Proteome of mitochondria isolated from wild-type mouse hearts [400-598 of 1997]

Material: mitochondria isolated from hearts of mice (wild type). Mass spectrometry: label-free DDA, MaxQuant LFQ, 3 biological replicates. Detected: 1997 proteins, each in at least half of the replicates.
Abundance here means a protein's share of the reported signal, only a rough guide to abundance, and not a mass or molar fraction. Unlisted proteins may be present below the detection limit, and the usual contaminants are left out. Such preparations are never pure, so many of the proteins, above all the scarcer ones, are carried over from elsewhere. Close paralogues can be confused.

• Adenylate kinase isoenzyme 1 (Ak1); 0.017%, known location: cytoplasm
• OCIA domain-containing protein 1 (Ociad1); 0.017%, known location: endosome
• Integrin alpha-6 (Itga6); 0.017%, known location: cell membrane
• Radixin (Rdx); 0.017%, known location: cell membrane and cytoplasm
• Neutral cholesterol ester hydrolase 1 (Nceh1); 0.017%, known location: cell membrane and microsome
• Urea transporter 1 (Slc14a1); 0.016%, known location: cell membrane and basolateral cell membrane
• Ig gamma-2A chain C region secreted form (P01864); 0.016%, known location: secreted
• Tubulin beta-1 chain (Tubb1); 0.016%, detected in 2 of 3, known location: cytoplasm and cytoskeleton
• Mitochondrial import inner membrane translocase subunit TIM44 (Timm44); 0.016%, known location: mitochondrion
• FUN14 domain-containing protein 2 (Fundc2); 0.016%, known location: mitochondrion and nucleus
• Cytoskeleton-associated protein 4 (Ckap4); 0.016%, known location: endoplasmic reticulum and cell membrane
• Vesicle-associated membrane protein-associated protein A (Vapa); 0.016%, known location: endoplasmic reticulum and cell membrane
• Annexin A5 (Anxa5); 0.016%
• NADH dehydrogenase [ubiquinone] 1 alpha subcomplex assembly factor 4 (Ndufaf4); 0.016%, known location: mitochondrion and membrane
• Serpin H1 (Serpinh1); 0.016%, known location: endoplasmic reticulum
• Leucine-rich repeat serine/threonine-protein kinase 1 (Lrrk1); 0.016%, detected in 2 of 3, known location: cytoplasm and cell membrane
• Alpha-1-antitrypsin 1-3 (Serpina1c/Serpina1a); 0.016%, known location: secreted
• ATPase family AAA domain-containing protein 3A (Atad3a); 0.016%, known location: mitochondrion
• Mitochondrial amidoxime reducing component 2 (Mtarc2); 0.016%, known location: mitochondrion and peroxisome
• Peroxisomal acyl-coenzyme A oxidase 1 (Acox1); 0.015%, known location: peroxisome
• Succinate-semialdehyde dehydrogenase, mitochondrial (Aldh5a1); 0.015%, known location: mitochondrion
• Nucleoside diphosphate kinase B (Nme2); 0.015%, known location: cytoplasm and cell projection
• Mitochondrial potassium channel ATP-binding subunit (Abcb8); 0.015%, known location: mitochondrion
• Laminin subunit beta-1 (Lamb1); 0.015%, known location: secreted and extracellular space
• NADH-ubiquinone oxidoreductase chain 4 (Mtnd4); 0.015%, known location: mitochondrion
• Glutathione S-transferase 3, mitochondrial (Mgst3); 0.015%, known location: mitochondrion
• Cytochrome b (Mt-Cyb); 0.015%, known location: mitochondrion
• Isoleucine--tRNA ligase, mitochondrial (Iars2); 0.015%, known location: mitochondrion
• Elongation factor 1-alpha 2 (Eef1a2); 0.014%, known location: endoplasmic reticulum
• Large ribosomal subunit protein uL11 (Rpl12); 0.014%, known location: cytoplasm
• Alpha-actinin-4 (Actn4); 0.014%, known location: nucleus and cytoplasm
• Collagen alpha-2(VI) chain (Col6a2); 0.014%, known location: secreted and extracellular space
• Sodium/calcium exchanger 1 (Slc8a1); 0.014%, known location: cell membrane
• DnaJ homolog subfamily C member 11 (Dnajc11); 0.014%, known location: mitochondrion
• Large ribosomal subunit protein uL23 (Rpl23a); 0.014%, known location: cytoplasm and nucleus
• Lipoprotein lipase (Lpl); 0.014%, known location: cell membrane and secreted
• Eukaryotic translation initiation factor 5A-1 (Eif5a/Eif5a2); 0.014%, known location: cytoplasm and nucleus
• Platelet factor 4 (Pf4); 0.014%, known location: secreted
• Platelet glycoprotein V (Gp5); 0.014%, detected in 2 of 3, known location: membrane
• Ecto-ADP-ribosyltransferase 3 (Art3); 0.014%, known location: cell membrane
• Protein FAM162A (Fam162a); 0.014%, known location: mitochondrion
• Large ribosomal subunit protein uL10 (Rplp0); 0.013%, known location: nucleus and cytoplasm
• ADP-ribosylation factor 1 (Arf1/Arf3/Arf2); 0.013%, known location: Golgi and synapse
• Tropomodulin-3 (Tmod3); 0.013%, known location: cytoplasm and cytoskeleton
• Ras-related protein Rab-1A (Rab1a); 0.013%, known location: Golgi and endoplasmic reticulum
• Ras-related protein Rab-27B (Rab27b); 0.013%, known location: membrane and late endosome
• Sulfide:quinone oxidoreductase, mitochondrial (Sqor); 0.013%, known location: mitochondrion
• Sodium/potassium-transporting ATPase subunit alpha-2 (Atp1a2); 0.013%, known location: membrane and cell membrane
• 3-hydroxyisobutyrate dehydrogenase, mitochondrial (Hibadh); 0.013%, known location: mitochondrion
• [Pyruvate dehydrogenase (acetyl-transferring)] kinase isozyme 2, mitochondrial (Pdk2); 0.013%, known location: mitochondrion
• Transforming protein RhoA (Rhoa); 0.013%, known location: cell membrane and cytoplasm
• Heterogeneous nuclear ribonucleoproteins A2/B1 (Hnrnpa2b1); 0.013%, known location: nucleus and nucleoplasm
• Complement component 1 Q subcomponent-binding protein, mitochondrial (C1qbp); 0.013%, known location: mitochondrion and nucleus
• Golgi apparatus protein 1 (Glg1); 0.013%, known location: cell membrane and Golgi
• Myosin-10 (Myh10); 0.013%, known location: cell projection and lamellipodium
• Ras GTPase-activating protein 3 (Rasa3); 0.013%, detected in 2 of 3
• Large ribosomal subunit protein bL12m (Mrpl12); 0.013%, known location: mitochondrion
• Glutathione peroxidase 1 (Gpx1); 0.013%, known location: cytoplasm and mitochondrion
• Guanine nucleotide-binding protein G(I)/G(S)/G(T) subunit beta-2 (Gnb2); 0.013%, known location: cytoplasm and perinuclear region
• Calmodulin-3 (Calm3/Calm2/Calm1); 0.012%, known location: cytoplasm and cytoskeleton
• Large ribosomal subunit protein uL1 (Rpl10a); 0.012%, known location: cytoplasm
• Mitochondrial fission 1 protein (Fis1); 0.012%, known location: mitochondrion and peroxisome
• Butyrophilin-like protein 10 (Btnl10); 0.012%, detected in 2 of 3, known location: membrane
• Serine incorporator 3 (Serinc3); 0.012%, known location: cell membrane and Golgi
• 3-ketoacyl-CoA thiolase A, peroxisomal (Acaa1a); 0.012%, known location: peroxisome
• Holocytochrome c-type synthase (Hccs); 0.012%, known location: mitochondrion and membrane
• Cytochrome c oxidase subunit 6A2, mitochondrial (Cox6a2); 0.012%, detected in 2 of 3, known location: mitochondrion
• Protein-glutamine gamma-glutamyltransferase 2 (Tgm2); 0.012%, known location: cytoplasm and cytosol
• NLR family member X1 (Nlrx1); 0.012%, known location: mitochondrion
• Talin-2 (Tln2); 0.012%, known location: cytoplasm and cell junction
• Transcription factor A, mitochondrial (Tfam); 0.012%, known location: mitochondrion and nucleus
• Calcium/calmodulin-dependent protein kinase type II subunit delta (Camk2d); 0.012%, known location: cell membrane and sarcolemma
• Dysferlin (Dysf); 0.012%, known location: cell membrane and sarcolemma
• Transmembrane emp24 domain-containing protein 10 (Tmed10); 0.012%, known location: endoplasmic reticulum and Golgi
• Mitochondrial import inner membrane translocase subunit Tim13 (Timm13); 0.012%, known location: mitochondrion
• High mobility group protein B1 (Hmgb1); 0.012%, known location: nucleus and cytoplasm
• Keratin, type I cytoskeletal 19 (Krt19); 0.012%
• Serine/threonine-protein phosphatase PP1-alpha catalytic subunit (Ppp1ca/Ppp1cc); 0.012%, known location: cytoplasm and nucleus
• Large ribosomal subunit protein uL4 (Rpl4); 0.012%, known location: cytoplasm
• Ferrochelatase, mitochondrial (Fech); 0.012%, known location: mitochondrion
• Large ribosomal subunit protein eL8 (Rpl7a); 0.012%, known location: cytoplasm
• Mast cell protease 4 (Mcpt4); 0.011%
• Dipeptidase 1 (Dpep1); 0.011%, known location: apical cell membrane and cell projection
• Cytosolic acyl coenzyme A thioester hydrolase (Acot7); 0.011%, known location: cytoplasm and cytosol
• Laminin subunit beta-2 (Lamb2); 0.011%, known location: secreted and extracellular space
• Cell division control protein 42 homolog (Cdc42); 0.011%, known location: cell membrane and midbody
• Barrier-to-autointegration factor (Banf1); 0.011%, known location: nucleus and chromosome
• Calpain-2 catalytic subunit (Capn2); 0.011%, known location: cytoplasm and cell membrane
• Tubulin beta-5 chain (Tubb5); 0.011%, known location: cytoplasm and cytoskeleton
• Glycogen phosphorylase, brain form (Pygb); 0.011%
• Small ribosomal subunit protein eS4 (Rps4x); 0.011%, known location: cytoplasm and nucleus
• Ankyrin-2 (Ank2); 0.011%, known location: cytoplasm and cytoskeleton
• Coiled-coil domain-containing protein 90B, mitochondrial (Ccdc90b); 0.011%, known location: mitochondrion
• Mitochondrial inner membrane protein Mpv17 (Mpv17); 0.011%, detected in 2 of 3, known location: mitochondrion
• Platelet glycoprotein Ib beta chain (Gp1bb); 0.011%, detected in 2 of 3, known location: membrane
• Rab GDP dissociation inhibitor beta (Gdi2); 0.011%, known location: cytoplasm and membrane
• Tyrosine-protein kinase Lyn (Lyn); 0.011%, known location: cell membrane and nucleus
• Peroxiredoxin-6 (Prdx6); 0.011%, known location: cytoplasm and lysosome
• Protein SCO1 homolog, mitochondrial (Sco1); 0.011%, known location: mitochondrion
• Peroxisomal membrane protein 2 (Pxmp2); 0.011%, known location: peroxisome
• Filamin-B (Flnb); 0.01%, known location: cytoplasm and cell cortex
• Mast cell carboxypeptidase A (Cpa3); 0.01%, known location: cytoplasmic vesicle and secretory vesicle
• Galectin-1 (Lgals1); 0.01%, known location: secreted and extracellular space
• Destrin (Dstn); 0.01%
• Immunoglobulin heavy constant gamma 2B (Ighg2b); 0.01%, known location: cell membrane and secreted
• Sarcolemmal membrane-associated protein (Slmap); 0.01%, known location: cell membrane and sarcolemma
• Dihydropyrimidinase-related protein 2 (Dpysl2); 0.01%, known location: cytoplasm and cytosol
• Succinate dehydrogenase [ubiquinone] cytochrome b small subunit, mitochondrial (Sdhd); 0.01%, detected in 2 of 3, known location: mitochondrion
• Adenylyl cyclase-associated protein 1 (Cap1); 0.01%, known location: cell membrane
• Myosin-7 (Myh7); 0.01%, known location: cytoplasm and myofibril
• Keratin, type II cytoskeletal 7 (Krt7); 0.01%
• Mitofusin-1 (Mfn1); 0.01%, known location: mitochondrion
• Glutathione S-transferase Mu 1 (Gstm1); 0.01%, known location: cytoplasm
• Ras-related protein Rab-2A (Rab2a/Rab2b); 0.01%, known location: endoplasmic reticulum and melanosome
• Apolipoprotein C-I (Apoc1); 0.0099%, detected in 2 of 3, known location: secreted
• Actin-related protein 2 (Actr2); 0.0099%, known location: cytoplasm and cytoskeleton
• Phosphoglucomutase-1 (Pgm1); 0.0099%, known location: cytoplasm
• Solute carrier family 2, facilitated glucose transporter member 3 (Slc2a3); 0.0098%, known location: cell membrane and perikaryon
• Ras-related protein Rab-1B (Rab1b); 0.0098%, known location: cytoplasm and membrane
• Ammonium transporter Rh type A (Rhag); 0.0097%, detected in 2 of 3, known location: membrane
• Hemopexin (Hpx); 0.0097%, known location: secreted
• Short/branched chain specific acyl-CoA dehydrogenase, mitochondrial (Acadsb); 0.0097%, known location: mitochondrion
• AP-2 complex subunit alpha-2 (Ap2a2); 0.0097%, known location: cell membrane and membrane
• Immunoglobulin kappa constant (Igkc); 0.0097%
• Integrin alpha-2 (Itga2); 0.0096%, known location: membrane
• Aminopeptidase N (Anpep); 0.0096%, known location: cell membrane
• Cytosolic 5'-nucleotidase 3A (Nt5c3a); 0.0096%, known location: cytoplasm
• Ceruloplasmin (Cp); 0.0096%, known location: secreted
• Neuroplastin (Nptn); 0.0095%, known location: cell membrane and postsynaptic density
• 2-oxoisovalerate dehydrogenase subunit alpha, mitochondrial (Bckdha); 0.0094%, known location: mitochondrion
• Monocarboxylate transporter 10 (Slc16a10); 0.0094%, known location: cell membrane and basolateral cell membrane
• Cullin-1 (Cul1); 0.0094%
• Leucine-rich repeat-containing protein 59 (Lrrc59); 0.0093%, known location: microsome membrane and endoplasmic reticulum
• Beta-parvin (Parvb); 0.0092%, detected in 2 of 3, known location: cell junction and focal adhesion
• Ferritin heavy chain (Fth1); 0.0092%, known location: cytoplasm and cytoplasmic vesicle
• Dolichyl-diphosphooligosaccharide--protein glycosyltransferase subunit 2 (Rpn2); 0.0092%, known location: endoplasmic reticulum
• Protein disulfide-isomerase A4 (Pdia4); 0.0091%, known location: endoplasmic reticulum and melanosome
• Dystroglycan 1 (Dag1); 0.009%, known location: secreted and extracellular space
• NADH-cytochrome b5 reductase 1 (Cyb5r1); 0.009%, known location: membrane
• Ectonucleoside triphosphate diphosphohydrolase 1 (Entpd1); 0.009%, known location: membrane and caveola
• Small ribosomal subunit protein uS10 (Rps20); 0.0089%, known location: cytoplasm
• Peroxisomal multifunctional enzyme type 2 (Hsd17b4); 0.0089%, known location: peroxisome
• H-2 class I histocompatibility antigen, K-B alpha chain (H2-K1); 0.0088%, known location: membrane
• Saccharopine dehydrogenase-like oxidoreductase (Sccpdh); 0.0088%
• Complement component receptor 1-like protein (Cr1l); 0.0088%, known location: membrane
• Decorin (Dcn); 0.0088%, known location: secreted and extracellular space
• Platelet glycoprotein IX (Gp9); 0.0087%, detected in 2 of 3, known location: membrane
• AFG1-like ATPase (Afg1l); 0.0087%, known location: mitochondrion
• Carbonyl reductase [NADPH] 2 (Cbr2); 0.0087%, known location: mitochondrion
• Coronin-1C (Coro1c); 0.0087%, known location: cell membrane and cell projection
• Small ribosomal subunit protein uS3 (Rps3); 0.0086%, known location: cytoplasm and nucleus
• Pseudouridylate synthase TRUB2, mitochondrial (Trub2); 0.0086%, known location: mitochondrion
• Large ribosomal subunit protein uL5 (Rpl11); 0.0086%, known location: nucleus and nucleolus
• Ras-related protein Rab-14 (Rab14); 0.0085%, known location: recycling endosome and early endosome membrane
• Flotillin-2 (Flot2); 0.0085%, known location: cell membrane and membrane
• Septin-7 (Septin7); 0.0085%, known location: cytoplasm and chromosome
• Mitochondrial import inner membrane translocase subunit Tim10 (Timm10); 0.0085%, known location: mitochondrion
• Pleckstrin (Plek); 0.0084%, detected in 2 of 3
• Elongation factor G, mitochondrial (Gfm1); 0.0084%, known location: mitochondrion
• LIM and senescent cell antigen-like-containing domain protein 1 (Lims1); 0.0083%, known location: cell junction and focal adhesion
• Heat shock 70 kDa protein 12B (Hspa12b); 0.0083%
• Septin-2 (Septin2); 0.0083%, known location: cytoplasm and cytoskeleton
• Long-chain fatty acid transport protein 1 (Slc27a1); 0.0083%, known location: cell membrane and mitochondrion
• Serine protease inhibitor A3K (Serpina3k); 0.0083%, known location: secreted
• NADP-dependent malic enzyme, mitochondrial (Me3); 0.0083%, known location: mitochondrion
• Ubiquitin-conjugating enzyme E2 N (Ube2n); 0.0083%, known location: nucleus and cytoplasm
• Guanine nucleotide-binding protein G(s) subunit alpha isoforms short (Gnas); 0.0083%, known location: cell membrane
• Elongation factor Ts, mitochondrial (Tsfm); 0.0083%, known location: mitochondrion
• Thiosulfate sulfurtransferase (Tst); 0.0082%, known location: mitochondrion
• Aldo-keto reductase family 1 member B1 (Akr1b1); 0.0082%, known location: cytoplasm
• Elongation factor 1-gamma (Eef1g); 0.0081%
• Small ribosomal subunit protein uS5 (Rps2); 0.0081%, known location: cytoplasm and nucleus
• Four and a half LIM domains protein 1 (Fhl1); 0.0081%, known location: cytoplasm and nucleus
• Bifunctional epoxide hydrolase 2 (Ephx2); 0.008%, known location: cytoplasm and peroxisome
• Mitochondrial calcium uniporter regulator 1 (Mcur1); 0.0079%, known location: mitochondrion
• Mitochondrial Rho GTPase 1 (Rhot1); 0.0079%, known location: mitochondrion
• Superoxide dismutase [Cu-Zn] (Sod1); 0.0079%, detected in 2 of 3, known location: cytoplasm and nucleus
• Myosin-binding protein H-like (Mybphl); 0.0079%, known location: cytoplasm and myofibril
• Ras-related protein Rab-5C (Rab5c); 0.0079%, known location: cell membrane and early endosome membrane
• Inorganic pyrophosphatase 2, mitochondrial (Ppa2); 0.0078%, known location: mitochondrion
• Small ribosomal subunit protein eS1 (Rps3a); 0.0077%, known location: cytoplasm and nucleus
• Small ribosomal subunit protein uS4 (Rps9); 0.0077%, known location: cytoplasm and nucleus
• Sodium/potassium-transporting ATPase subunit beta-3 (Atp1b3); 0.0077%, known location: apical cell membrane and basolateral cell membrane
• NAD(P)H oxidoreductase RTN4IP1, mitochondrial (Rtn4ip1); 0.0077%, known location: mitochondrion
• Rho-related GTP-binding protein RhoG (Rhog); 0.0077%, known location: cell membrane
• Heme oxygenase 2 (Hmox2); 0.0076%, known location: microsome membrane and endoplasmic reticulum
• H-2 class I histocompatibility antigen, D-B alpha chain (H2-D1/H2-L); 0.0076%, known location: membrane
• Kell blood group glycoprotein homolog (Kel); 0.0076%, detected in 2 of 3, known location: cell membrane
• Collagen alpha-1(I) chain (Col1a1); 0.0076%, known location: secreted and extracellular space
• Alcohol dehydrogenase class-3 (Adh5); 0.0076%, known location: cytoplasm
• 2-oxoisovalerate dehydrogenase subunit beta, mitochondrial (Bckdhb); 0.0076%, known location: mitochondrion
• Glycerol kinase (Gk); 0.0075%, known location: mitochondrion and nucleus
• Lysosome-associated membrane glycoprotein 2 (Lamp2); 0.0075%, known location: lysosome and endosome membrane
• Glycophorin-C (Gypc); 0.0075%, detected in 2 of 3, known location: cell membrane
• Periplakin (Ppl); 0.0075%, known location: cell junction and desmosome
• Protein ERGIC-53 (Lman1); 0.0075%, known location: endoplasmic reticulum and Golgi
• Glucose-6-phosphate isomerase (Gpi); 0.0075%, known location: cytoplasm and secreted
• Calponin-2 (Cnn2); 0.0075%
• Extended synaptotagmin-1 (Esyt1); 0.0074%, known location: endoplasmic reticulum and cell membrane